== GD1 18:0 ==

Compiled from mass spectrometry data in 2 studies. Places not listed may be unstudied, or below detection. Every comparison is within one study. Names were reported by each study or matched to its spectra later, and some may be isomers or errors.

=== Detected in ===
• epididymal adipose tissue (Mus musculus); 1 study
• cerebral cortex (Mus musculus); 1 study
• liver (Mus musculus); 1 study
• skeletal muscle (Mus musculus); 1 study